Title: PA0344, G domain-containing protein in Pseudomonas aeruginosa

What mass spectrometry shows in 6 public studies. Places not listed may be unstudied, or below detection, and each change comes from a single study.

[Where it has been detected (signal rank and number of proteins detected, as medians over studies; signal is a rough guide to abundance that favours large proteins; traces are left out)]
• cultured cells (Pseudomonas aeruginosa with Pseudomonas phage WCHPA-P1) [rank 1200 of 3400 (1 study)]
• cultured cells [rank 1800 of 3800 (5 studies, 1500 to 2200)]
• cultured cells (Pseudomonas aeruginosa with Pseudomonas phage phiKZ) [rank 2300 of 3300 (1 study)]